== Proteins in the high-speed pellet of cross-linked lysate from unstressed Saccharomyces cerevisiae expressing Myc-tagged Tpk3 (1 to 414 of 829) ==

Formaldehyde cross-linked lysate from unstressed yeast expressing Myc-tagged Tpk3 was spun at high speed. This sediments large complexes, membranes and insoluble assemblies into a pellet. The pellet was the starting material for purifying Tpk3-containing granules.

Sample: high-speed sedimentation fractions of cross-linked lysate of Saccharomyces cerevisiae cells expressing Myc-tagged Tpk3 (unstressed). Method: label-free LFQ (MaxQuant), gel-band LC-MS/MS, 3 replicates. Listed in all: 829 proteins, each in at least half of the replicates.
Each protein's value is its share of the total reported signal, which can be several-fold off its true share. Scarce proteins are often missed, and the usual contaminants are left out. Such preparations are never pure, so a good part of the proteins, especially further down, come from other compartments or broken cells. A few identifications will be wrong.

Gene name,Name,Amount (%),Seen in
PMA1/PMA2,Plasma membrane ATPase 1,6.9,3/3
TEF1,Elongation factor 1-alpha,3.7,3/3
NOP58,Nucleolar protein 58,1.6,3/3
NOP2,25S rRNA (cytosine(2870)-C(5))-methyltransferase,1.3,3/3
HAS1,ATP-dependent RNA helicase HAS1,1.3,3/3
NOP56,Nucleolar protein 56,0.99,3/3
TSL1,Trehalose synthase complex regulatory subunit TSL1,0.98,3/3
TY1B-PR1,Transposon Ty1-PR1 Gag-Pol polyprotein,0.97,3/3
RPS3,Small ribosomal subunit protein uS3,0.87,3/3
FKS1,"1,3-beta-glucan synthase component FKS1",0.86,3/3
RPS13,Small ribosomal subunit protein uS15,0.73,3/3
ACC1,Acetyl-CoA carboxylase,0.73,3/3
RPL18B/RPL18A,Large ribosomal subunit protein eL18B,0.73,3/3
DIS3,Exosome complex exonuclease DIS3,0.71,3/3
RPS0B,Small ribosomal subunit protein uS2B,0.69,3/3
RPL13B,Large ribosomal subunit protein eL13B,0.68,3/3
YEF3,Elongation factor 3A,0.67,3/3
GAR1,H/ACA ribonucleoprotein complex subunit GAR1,0.66,3/3
SSB1,Ribosome-associated molecular chaperone SSB1,0.66,3/3
DED1,ATP-dependent RNA helicase DED1,0.65,3/3
RPP0,Large ribosomal subunit protein uL10,0.64,3/3
EFT1,Elongation factor 2,0.63,3/3
HHT1,Histone H3,0.62,3/3
HHF1,Histone H4,0.6,3/3
RPL4A,Large ribosomal subunit protein uL4A,0.59,3/3
RPS5,Small ribosomal subunit protein uS7,0.59,3/3
RPL16B,Large ribosomal subunit protein uL13B,0.58,3/3
NOP1,rRNA 2'-O-methyltransferase fibrillarin,0.56,3/3
RPL10,Large ribosomal subunit protein uL16,0.54,3/3
FPR3,Peptidyl-prolyl cis-trans isomerase,0.54,3/3
SSA2,Heat shock protein SSA2,0.54,3/3
RPS11B/RPS11A,Small ribosomal subunit protein uS17B,0.54,3/3
TIF1,ATP-dependent RNA helicase eIF4A,0.53,3/3
RPS6B/RPS6A,Small ribosomal subunit protein eS6B,0.5,3/3
GLT1,Glutamate synthase [NADH],0.49,3/3
HXT3,Low-affinity glucose transporter HXT3,0.49,3/3
NSR1,Nuclear localization sequence-binding protein,0.49,3/3
RRP5,rRNA biogenesis protein RRP5,0.49,3/3
SSA4,Heat shock protein SSA4,0.48,3/3
RPS26A,Small ribosomal subunit protein eS26A,0.48,3/3
RPS1B,Small ribosomal subunit protein eS1B,0.47,3/3
RPL16A,Large ribosomal subunit protein uL13A,0.47,3/3
RPL5,Large ribosomal subunit protein uL18,0.47,3/3
RPL3,Large ribosomal subunit protein uL3,0.47,3/3
ADH1,Alcohol dehydrogenase 1,0.46,3/3
CBF5,H/ACA ribonucleoprotein complex subunit CBF5,0.46,3/3
RPA135,DNA-directed RNA polymerase I subunit RPA135,0.45,3/3
MRH1,Protein MRH1,0.45,3/3
RPL6B,Large ribosomal subunit protein eL6B,0.44,3/3
TDH3,Glyceraldehyde-3-phosphate dehydrogenase 3,0.44,3/3
CDC19,Pyruvate kinase 1,0.43,3/3
RPL11B/RPL11A,Large ribosomal subunit protein uL5B,0.43,3/3
PDC1,Pyruvate decarboxylase isozyme 1,0.42,3/3
PIL1,Sphingolipid long chain base-responsive protein PIL1,0.41,3/3
RPS14A,Small ribosomal subunit protein uS11A,0.41,3/3
RPL7A,Large ribosomal subunit protein uL30A,0.41,3/3
RPS18B/RPS18A,Small ribosomal subunit protein uS13B,0.4,3/3
RPA190,DNA-directed RNA polymerase I subunit RPA190,0.4,3/3
RPS9B,Small ribosomal subunit protein uS4B,0.4,3/3
RPL21A,Large ribosomal subunit protein eL21A,0.4,3/3
DBP3,ATP-dependent RNA helicase DBP3,0.38,3/3
RPS2,Small ribosomal subunit protein uS5,0.37,3/3
RPL20B/RPL20A,Large ribosomal subunit protein eL20B,0.37,3/3
RPS8B/RPS8A,Small ribosomal subunit protein eS8B,0.37,3/3
RPS4B/RPS4A,Small ribosomal subunit protein eS4B,0.36,3/3
PRP43,Pre-mRNA-splicing factor ATP-dependent RNA helicase PRP43,0.35,3/3
ISW1,ISWI chromatin-remodeling complex ATPase ISW1,0.35,3/3
RPS24B/RPS24A,Small ribosomal subunit protein eS24B,0.34,3/3
PDR5,Pleiotropic ABC efflux transporter of multiple drugs,0.34,3/3
DBP2,ATP-dependent RNA helicase DBP2,0.34,3/3
MAK21,Ribosome biogenesis protein MAK21,0.34,3/3
RPL15A,Large ribosomal subunit protein eL15A,0.34,3/3
HXT7/HXT6,High-affinity hexose transporter HXT7,0.33,3/3
RPS31/UBI4,Ubiquitin-ribosomal protein eS31 fusion protein,0.32,3/3
RPS20,Small ribosomal subunit protein uS10,0.31,3/3
RPL9A,Large ribosomal subunit protein uL6A,0.31,3/3
UTP22,U3 small nucleolar RNA-associated protein 22,0.31,3/3
UTP10,U3 small nucleolar RNA-associated protein 10,0.31,3/3
RPL30,Large ribosomal subunit protein eL30,0.3,3/3
HSC82,ATP-dependent molecular chaperone HSC82,0.29,3/3
ASC1,Small ribosomal subunit protein RACK1,0.29,3/3
ACT1,Actin,0.28,3/3
RPS16B/RPS16A,Small ribosomal subunit protein uS9B,0.28,3/3
RPL34A/RPL34B,Large ribosomal subunit protein eL34A,0.27,3/3
RPL25,Large ribosomal subunit protein uL23,0.27,3/3
PWP2,Periodic tryptophan protein 2,0.26,3/3
ATP2,"ATP synthase subunit beta, mitochondrial",0.26,3/3
RPL26B,Large ribosomal subunit protein uL24B,0.26,3/3
PUF6,Pumilio homology domain family member 6,0.25,3/3
RPL8B,Large ribosomal subunit protein eL8B,0.25,3/3
RPL19B/RPL19A,Large ribosomal subunit protein eL19,0.24,3/3
MRPS17,Small ribosomal subunit protein uS17m,0.24,2/3
ENO2,Enolase 2,0.24,3/3
RRP9,Ribosomal RNA-processing protein 9,0.24,3/3
RPL17A,Large ribosomal subunit protein uL22A,0.24,3/3
KRE33,RNA cytidine acetyltransferase,0.23,3/3
NAN1,NET1-associated nuclear protein 1,0.22,3/3
UTP13,U3 small nucleolar RNA-associated protein 13,0.22,3/3
HXT1,Low-affinity glucose transporter HXT1,0.22,3/3
RPL1B/RPL1A,Large ribosomal subunit protein uL1B,0.21,3/3
RPL2B/RPL2A,Large ribosomal subunit protein uL2B,0.21,3/3
MSH2,DNA mismatch repair protein MSH2,0.2,2/3
NOG1,Nucleolar GTP-binding protein 1,0.19,3/3
RPS22B/RPS22A,Small ribosomal subunit protein uS8B,0.19,3/3
RPL27A/RPL27B,Large ribosomal subunit protein eL27A,0.19,3/3
SSH1,Sec sixty-one protein homolog,0.19,3/3
HTB1/HTB2,Histone H2B.1,0.19,3/3
SSC1,"Import motor subunit, mitochondrial",0.19,3/3
FAS1,Fatty acid synthase subunit beta,0.18,3/3
NOC2,Nucleolar complex protein 2,0.18,3/3
UTP15,U3 small nucleolar RNA-associated protein 15,0.18,3/3
RPL33A,Large ribosomal subunit protein eL33A,0.18,3/3
DIP2,U3 small nucleolar RNA-associated protein 12,0.17,3/3
NOP9,Nucleolar protein 9,0.17,3/3
PAB1,"Polyadenylate-binding protein, cytoplasmic and nuclear",0.17,3/3
RPS15,Small ribosomal subunit protein uS19,0.17,3/3
HCA4,ATP-dependent RNA helicase HCA4,0.17,3/3
POR1,Non-selective voltage-gated ion channel 1,0.17,3/3
UTP5,U3 small nucleolar RNA-associated protein 5,0.17,3/3
UTP8,U3 small nucleolar RNA-associated protein 8,0.17,3/3
RPS23B/RPS23A,Small ribosomal subunit protein uS12B,0.16,3/3
RPL14B/RPL14A,Large ribosomal subunit protein eL14B,0.16,3/3
STM1,Suppressor protein STM1,0.16,3/3
ATP1,"ATP synthase subunit alpha, mitochondrial",0.16,3/3
NOP12,Nucleolar protein 12,0.16,3/3
NOP4,Nucleolar protein 4,0.15,3/3
RPS1A,Small ribosomal subunit protein eS1A,0.15,3/3
NOP7,Pescadillo homolog,0.15,3/3
RPS7A,Small ribosomal subunit protein eS7A,0.15,3/3
GAS1,"1,3-beta-glucanosyltransferase GAS1",0.15,3/3
NPL3,Serine/arginine (SR)-type shuttling mRNA binding protein NPL3,0.15,3/3
PGK1,Phosphoglycerate kinase,0.15,3/3
UTP4,U3 small nucleolar RNA-associated protein 4,0.15,3/3
PWP1,Periodic tryptophan protein 1,0.14,3/3
UTP21,U3 small nucleolar RNA-associated protein 21,0.14,3/3
IMP3,U3 small nucleolar ribonucleoprotein protein IMP3,0.14,3/3
DBP10,ATP-dependent RNA helicase DBP10,0.14,3/3
DBP9,ATP-dependent RNA helicase DBP9,0.14,3/3
NDE1,"External NADH-ubiquinone oxidoreductase 1, mitochondrial",0.14,3/3
MRT4,Ribosome assembly factor MRT4,0.14,3/3
LYS21,"Homocitrate synthase, mitochondrial",0.14,3/3
SCP160,Protein SCP160,0.13,3/3
BRX1,Ribosome biogenesis protein BRX1,0.13,3/3
URB1,Nucleolar pre-ribosomal-associated protein 1,0.13,3/3
TCB3,Tricalbin-3,0.13,3/3
POL5,rDNA transcriptional regulator POL5,0.13,3/3
RRP12,Ribosomal RNA-processing protein 12,0.13,3/3
RPC40,DNA-directed RNA polymerases I and III subunit RPAC1,0.13,3/3
RLP7,Ribosome biogenesis protein RLP7,0.12,3/3
PET9,"ADP,ATP carrier protein 2",0.12,3/3
NUG1,Nuclear GTP-binding protein NUG1,0.12,3/3
NIC96,Nucleoporin NIC96,0.12,3/3
SUR7,Protein SUR7,0.12,3/3
FPR4,FK506-binding protein 4,0.12,3/3
NIP7,60S ribosome subunit biogenesis protein NIP7,0.12,3/3
SEC61,Protein transport protein SEC61,0.12,3/3
MIR1,Mitochondrial phosphate carrier protein,0.12,3/3
RPS17B/RPS17A,Small ribosomal subunit protein eS17B,0.12,3/3
RRP8,25S rRNA (adenine(645)-N(1))-methyltransferase,0.12,3/3
TIF3,Eukaryotic translation initiation factor 4B,0.12,3/3
RPA49,DNA-directed RNA polymerase I subunit RPA49,0.12,3/3
OLA1,Obg-like ATPase 1,0.12,3/3
BMS1,Ribosome biogenesis protein BMS1,0.11,3/3
YTM1,Ribosome biogenesis protein YTM1,0.11,3/3
URB2,Nucleolar pre-ribosomal-associated protein 2,0.11,3/3
RPL24B,Large ribosomal subunit protein eL24B,0.11,3/3
COG6,Conserved oligomeric Golgi complex subunit 6,0.11,2/3
RPL22A,Large ribosomal subunit protein eL22A,0.11,2/3
HEH2,Inner nuclear membrane protein HEH2,0.11,2/3
KAP123,Importin subunit beta-4,0.11,3/3
GPD1,Glycerol-3-phosphate dehydrogenase [NAD(+)] 1,0.11,3/3
HTA2/HTA1,Histone H2A.2,0.11,2/3
RHO1,GTP-binding protein RHO1,0.11,3/3
PRO3,Pyrroline-5-carboxylate reductase,0.11,3/3
SPT16,FACT complex subunit SPT16,0.11,3/3
RPB5,"DNA-directed RNA polymerases I, II, and III subunit RPABC1",0.11,3/3
GAS5,"1,3-beta-glucanosyltransferase GAS5",0.11,3/3
YRA1,RNA annealing protein YRA1,0.11,3/3
NCE102,Non-classical export protein 2,0.1,3/3
AAC1,"ADP,ATP carrier protein 1",0.1,2/3
LSP1,Sphingolipid long chain base-responsive protein LSP1,0.1,3/3
NOP13,Nucleolar protein 13,0.1,3/3
HMG1,3-hydroxy-3-methylglutaryl-coenzyme A reductase 1,0.1,3/3
RRP3,ATP-dependent rRNA helicase RRP3,0.098,3/3
CHC1,Clathrin heavy chain,0.098,3/3
NUP145,Nucleoporin NUP145,0.097,3/3
ERB1,Ribosome biogenesis protein ERB1,0.097,3/3
FAS2,Fatty acid synthase subunit alpha,0.095,3/3
KRR1,KRR1 small subunit processome component,0.095,3/3
TCB1,Tricalbin-1,0.094,3/3
RPA34,DNA-directed RNA polymerase I subunit RPA34,0.092,3/3
MAK11,Protein MAK11,0.09,3/3
UTP9,U3 small nucleolar RNA-associated protein 9,0.09,3/3
RPS30B/RPS30A,Small ribosomal subunit protein eS30B,0.089,3/3
UTP18,U3 small nucleolar RNA-associated protein 18,0.089,3/3
NOG2,Nucleolar GTP-binding protein 2,0.089,3/3
HXT2,High-affinity glucose transporter HXT2,0.089,3/3
SSA1,Heat shock protein SSA1,0.089,3/3
EBP2,rRNA-processing protein EBP2,0.089,3/3
RPL32,Large ribosomal subunit protein eL32,0.089,3/3
RPS7B,Small ribosomal subunit protein eS7B,0.088,3/3
SUP45,Eukaryotic peptide chain release factor subunit 1,0.088,3/3
DBP8,ATP-dependent RNA helicase DBP8,0.088,3/3
CDC12,Cell division control protein 12,0.087,3/3
SOF1,Protein SOF1,0.086,3/3
RPL28,Large ribosomal subunit protein uL15,0.086,3/3
ACS2,Acetyl-coenzyme A synthetase 2,0.084,3/3
UTP20,U3 small nucleolar RNA-associated protein 20,0.084,3/3
ARX1,Probable metalloprotease ARX1,0.084,3/3
TCB2,Tricalbin-2,0.084,3/3
NUP170,Nucleoporin NUP170,0.083,3/3
MIS1,"C-1-tetrahydrofolate synthase, mitochondrial",0.083,3/3
SNQ2,Protein SNQ2,0.082,3/3
RPS25A/RPS25B,Small ribosomal subunit protein eS25A,0.082,3/3
IMP4,U3 small nucleolar ribonucleoprotein protein IMP4,0.081,3/3
ECM33,Cell wall protein ECM33,0.08,3/3
SSB2,Ribosome-associated molecular chaperone SSB2,0.08,2/3
TEF4,Elongation factor 1-gamma 2,0.079,3/3
CIC1,Proteasome-interacting protein CIC1,0.078,3/3
URA2,Multifunctional protein URA2,0.078,3/3
DYS1,Deoxyhypusine synthase,0.078,3/3
RPL23B/RPL23A,Large ribosomal subunit protein uL14B,0.077,3/3
MAK16,Protein MAK16,0.075,3/3
SPB1,27S pre-rRNA (guanosine(2922)-2'-O)-methyltransferase,0.075,3/3
GUA1,GMP synthase [glutamine-hydrolyzing],0.075,3/3
NHP2,H/ACA ribonucleoprotein complex subunit NHP2,0.074,3/3
IST2,Increased sodium tolerance protein 2,0.073,3/3
SEC21,Coatomer subunit gamma,0.073,3/3
DRS1,ATP-dependent RNA helicase DRS1,0.073,3/3
RPA43,DNA-directed RNA polymerase I subunit RPA43,0.073,3/3
SUP35,Eukaryotic peptide chain release factor GTP-binding subunit,0.072,3/3
SPT5,Transcription elongation factor SPT5,0.071,3/3
VMA2,V-type proton ATPase subunit B,0.071,3/3
PHO88,SRP-independent targeting protein 3,0.071,3/3
SSE1,Heat shock protein homolog SSE1,0.07,3/3
YNR021W,UPF0674 endoplasmic reticulum membrane protein YNR021W,0.07,3/3
SMT3,Ubiquitin-like protein SMT3,0.069,3/3
RPL43B/RPL43A,Large ribosomal subunit protein eL43B,0.068,3/3
ARF1,ADP-ribosylation factor 1,0.068,3/3
NUP192,Nucleoporin NUP192,0.067,3/3
DPM1,Dolichol-phosphate mannosyltransferase,0.067,3/3
PDB1,"Pyruvate dehydrogenase E1 component subunit beta, mitochondrial",0.067,3/3
EMG1,Ribosomal RNA small subunit methyltransferase NEP1,0.067,3/3
RPL36B,Large ribosomal subunit protein eL36B,0.066,3/3
TIF6,Eukaryotic translation initiation factor 6,0.065,3/3
POM33,Pore membrane protein of 33 kDa,0.065,3/3
MTR4,ATP-dependent RNA helicase DOB1,0.064,3/3
RLP24,Ribosome biogenesis protein RLP24,0.064,2/3
NDC1,Nucleoporin NDC1,0.064,3/3
UTP25,U3 small nucleolar RNA-associated protein 25,0.063,3/3
ELO3,Fatty acid elongase 3,0.062,3/3
NIP1,Eukaryotic translation initiation factor 3 subunit C,0.062,3/3
SAH1,Adenosylhomocysteinase,0.062,3/3
RCL1,rRNA processing protein RCL1,0.062,3/3
POM152,Nucleoporin POM152,0.062,3/3
MYO5,Myosin-5,0.061,3/3
FBA1,Fructose-bisphosphate aldolase,0.061,3/3
RPS19B/RPS19A,Small ribosomal subunit protein eS19B,0.061,3/3
CDC14,Tyrosine-protein phosphatase CDC14,0.059,3/3
TY2B-C/TY2B-LR1,Transposon Ty2-C Gag-Pol polyprotein,0.059,3/3
UTP7,U3 small nucleolar RNA-associated protein 7,0.059,3/3
SRP1,Importin subunit alpha,0.058,3/3
PRT1,Eukaryotic translation initiation factor 3 subunit B,0.058,3/3
MAK5,ATP-dependent RNA helicase MAK5,0.058,3/3
ENP1,Essential nuclear protein 1,0.058,3/3
RRB1,Ribosome assembly protein RRB1,0.058,3/3
STT4,Phosphatidylinositol 4-kinase STT4,0.058,3/3
SCS2,Vesicle-associated membrane protein-associated protein SCS2,0.058,3/3
FUN12,Eukaryotic translation initiation factor 5B,0.058,3/3
KRI1,Protein KRI1,0.057,3/3
CDC3,Cell division control protein 3,0.057,3/3
ECM16,Probable ATP-dependent RNA helicase DHR1,0.057,3/3
RBG1,Ribosome-interacting GTPase 1,0.057,3/3
RTN1,Reticulon-like protein 1,0.057,3/3
SSZ1,Ribosome-associated complex subunit SSZ1,0.057,3/3
POB3,FACT complex subunit POB3,0.056,3/3
SSF1,Ribosome biogenesis protein SSF1,0.056,3/3
SLA2,Protein SLA2,0.056,3/3
CDC11,Cell division control protein 11,0.056,3/3
NOP14,Nucleolar complex protein 14,0.055,3/3
RPS27B/RPS27A,Small ribosomal subunit protein eS27B,0.055,3/3
CMS1,Protein CMS1,0.054,2/3
BFR2,Protein BFR2,0.054,3/3
RPL9B,Large ribosomal subunit protein uL6B,0.054,3/3
TDH2,Glyceraldehyde-3-phosphate dehydrogenase 2,0.053,3/3
BRE1,E3 ubiquitin-protein ligase BRE1,0.053,3/3
GNP1,High-affinity glutamine permease,0.053,3/3
NUP82,Nucleoporin NUP82,0.053,3/3
RIX1,Pre-rRNA-processing protein RIX1,0.052,3/3
SRP72,Signal recognition particle subunit SRP72,0.051,3/3
UTP6,U3 small nucleolar RNA-associated protein 6,0.051,3/3
YDJ1,Mitochondrial protein import protein MAS5,0.051,3/3
DHH1,ATP-dependent RNA helicase DHH1,0.05,3/3
NEW1,[NU+] prion formation protein 1,0.05,3/3
RPL12B/RPL12A,Large ribosomal subunit protein uL11B,0.05,3/3
ENP2,Ribosome biogenesis protein ENP2,0.05,3/3
ERG11,Lanosterol 14-alpha demethylase CYP51,0.05,3/3
PNO1,Pre-rRNA-processing protein PNO1,0.049,3/3
XRN1,5'-3' exoribonuclease 1,0.048,3/3
RPL24A,Large ribosomal subunit protein eL24A,0.048,3/3
PSE1,Importin subunit beta-3,0.047,3/3
DBP6,ATP-dependent RNA helicase DBP6,0.047,3/3
SGD1,Suppressor of glycerol defect protein 1,0.047,3/3
ALD6,"Magnesium-activated aldehyde dehydrogenase, cytosolic",0.046,3/3
VPS1,Vacuolar protein sorting-associated protein 1,0.046,3/3
NSA1,Ribosome biogenesis protein NSA1,0.046,3/3
NET1,Nucleolar protein NET1,0.046,3/3
NOP15,Ribosome biogenesis protein 15,0.046,3/3
GND1,"6-phosphogluconate dehydrogenase, decarboxylating 1",0.045,3/3
NUP157,Nucleoporin NUP157,0.045,3/3
SYP1,Suppressor of yeast profilin deletion,0.045,3/3
DIP5,Dicarboxylic amino acid permease,0.044,3/3
RRP4,Exosome complex component RRP4,0.044,3/3
TOP2,DNA topoisomerase 2,0.044,3/3
GCD11,Eukaryotic translation initiation factor 2 subunit gamma,0.043,3/3
DNF2,Phospholipid-transporting ATPase DNF2,0.043,3/3
RPL31A,Large ribosomal subunit protein eL31A,0.043,3/3
NUP84,Nucleoporin NUP84,0.043,3/3
CDS1,Phosphatidate cytidylyltransferase,0.043,3/3
PXR1,Protein PXR1,0.042,3/3
RPO31,DNA-directed RNA polymerase III subunit RPC1,0.042,3/3
SEC26,Coatomer subunit beta,0.042,3/3
LAT1,"Dihydrolipoyllysine-residue acetyltransferase component of pyruvate dehydrogenase complex, mitochondrial",0.042,3/3
RSP5,E3 ubiquitin-protein ligase RSP5,0.042,3/3
NUP188,Nucleoporin NUP188,0.042,3/3
KAR2,Endoplasmic reticulum chaperone BiP,0.042,3/3
MSS116,"ATP-dependent RNA helicase MSS116, mitochondrial",0.041,3/3
CHO2,Phosphatidylethanolamine N-methyltransferase,0.041,3/3
SAC1,Phosphatidylinositol-3-phosphatase SAC1,0.041,3/3
YCP4,Flavoprotein-like protein YCP4,0.041,3/3
SAS10,Something about silencing protein 10,0.041,3/3
ADE6,Phosphoribosylformylglycinamidine synthase,0.041,2/3
DHR2,Probable ATP-dependent RNA helicase DHR2,0.041,3/3
UTP23,rRNA-processing protein UTP23,0.041,3/3
ROK1,ATP-dependent RNA helicase ROK1,0.04,3/3
EFG1,rRNA-processing protein EFG1,0.04,3/3
RLI1,Translation initiation factor RLI1,0.04,3/3
ARB1,ABC transporter ATP-binding protein ARB1,0.04,3/3
RSR1,Ras-related protein RSR1,0.04,3/3
NSP1,Nucleoporin NSP1,0.04,3/3
NOP8,60S ribosome subunit biogenesis protein NOP8,0.04,3/3
MRD1,Multiple RNA-binding domain-containing protein 1,0.04,3/3
MKT1,Post-transcriptional regulator MKT1,0.04,3/3
GCN1,eIF-2-alpha kinase activator GCN1,0.04,3/3
RVB1,RuvB-like protein 1,0.039,3/3
YHB1,Flavohemoprotein,0.039,3/3
HRP1,Nuclear polyadenylated RNA-binding protein 4,0.039,3/3
SAC6,Fimbrin,0.038,3/3
SHM2,"Serine hydroxymethyltransferase, cytosolic",0.038,3/3
COP1,Coatomer subunit alpha,0.038,3/3
RPG1,Eukaryotic translation initiation factor 3 subunit A,0.038,3/3
NUP133,Nucleoporin NUP133,0.038,3/3
GAS3,"Probable 1,3-beta-glucanosyltransferase GAS3",0.038,3/3
YHM2,Citrate/oxoglutarate carrier protein,0.037,3/3
CRM1,Exportin-1,0.037,3/3
PUB1,Nuclear and cytoplasmic polyadenylated RNA-binding protein PUB1,0.037,3/3
MPP10,U3 small nucleolar RNA-associated protein MPP10,0.037,3/3
SRP40,Suppressor protein SRP40,0.037,3/3
CDC10,Cell division control protein 10,0.037,2/3
RPS12,Small ribosomal subunit protein eS12,0.037,3/3
PHB2,Prohibitin-2,0.037,3/3
VPH1,"V-type proton ATPase subunit a, vacuolar isoform",0.037,3/3
WBP1,Dolichyl-diphosphooligosaccharide--protein glycosyltransferase subunit WBP1,0.037,3/3
STH1,Nuclear protein STH1/NPS1,0.037,3/3
PHB1,Prohibitin-1,0.036,3/3
NOC3,Nucleolar complex-associated protein 3,0.036,3/3
STT3,Dolichyl-diphosphooligosaccharide--protein glycosyltransferase subunit STT3,0.036,3/3
ARO8,Aromatic/aminoadipate aminotransferase 1,0.035,3/3
MIC60,MICOS complex subunit MIC60,0.035,3/3
NUP57,Nucleoporin NUP57,0.035,3/3
FAA1,Long-chain-fatty-acid--CoA ligase 1,0.035,3/3
GBP2,Serine/arginine (SR)-type shuttling mRNA binding protein GBP2,0.035,3/3
SEC27,Coatomer subunit beta',0.035,3/3
CBR1,NADH-cytochrome b5 reductase 1,0.034,3/3
QCR2,"Cytochrome b-c1 complex subunit 2, mitochondrial",0.034,3/3
OLE1,Acyl-CoA desaturase 1,0.034,3/3
RFC5,Replication factor C subunit 5,0.034,3/3
YOR1,Oligomycin resistance ATP-dependent permease YOR1,0.034,3/3
RAS2,Ras-like protein 2,0.034,3/3
BUD22,Bud site selection protein 22,0.034,3/3
SRO9,RNA-binding protein SRO9,0.034,3/3
CKA2,Casein kinase II subunit alpha',0.033,3/3
SEC18,Vesicular-fusion protein SEC18,0.033,3/3
RFA1,Replication factor A protein 1,0.033,3/3
CLU1,Clustered mitochondria protein 1,0.033,3/3
SEC6,Exocyst complex component SEC6,0.033,2/3
ERG13,Hydroxymethylglutaryl-CoA synthase,0.033,3/3
BMH1,Protein BMH1,0.033,3/3
AFG3,Mitochondrial inner membrane m-AAA protease component YTA10,0.033,2/3
IPI3,Pre-rRNA-processing protein IPI3,0.033,3/3
PSA1,Mannose-1-phosphate guanyltransferase,0.033,3/3
YGR054W,Eukaryotic translation initiation factor 2A,0.033,3/3
FAA4,Long-chain-fatty-acid--CoA ligase 4,0.032,2/3
COR1,"Cytochrome b-c1 complex subunit 1, mitochondrial",0.032,3/3
RIX7,Ribosome biogenesis ATPase RIX7,0.032,3/3
SIS1,Protein SIS1,0.032,3/3
MCK1,Protein kinase MCK1,0.032,3/3
TUB2,Tubulin beta chain,0.032,3/3
ILV1,"Threonine dehydratase, mitochondrial",0.032,3/3
TIF5,Eukaryotic translation initiation factor 5,0.032,3/3
YMR310C,Putative methyltransferase YMR310C,0.032,3/3
STO1,Nuclear cap-binding protein complex subunit 1,0.031,3/3
YCR087C-A,UPF0743 protein YCR087C-A,0.031,2/3
HOS3,Histone deacetylase HOS3,0.031,3/3
TOM40,Mitochondrial import receptor subunit TOM40,0.031,3/3
RPF1,Ribosome production factor 1,0.031,2/3
TIF4631,Eukaryotic initiation factor 4F subunit p150,0.031,3/3
RVB2,RuvB-like protein 2,0.031,3/3
VMA1,V-type proton ATPase catalytic subunit A,0.031,3/3
SXM1,Importin beta SMX1,0.031,3/3
HRK1,Serine/threonine-protein kinase HRK1,0.03,3/3
HNM1,Choline transporter,0.03,2/3
SPF1,Endoplasmic reticulum transmembrane helix translocase,0.03,3/3
GLC7,Serine/threonine-protein phosphatase PP1-2,0.03,3/3

Besides ribosomal proteins and elongation factors, the pellet is rich in nucleolar ribosome-biogenesis factors (NOP58, NOP56, NOP1, NOP2, HAS1, GAR1, CBF5) and histones. It also contains plasma membrane proteins such as PMA1, FKS1 and hexose transporters. This is a crude sedimentation fraction, not a purified organelle.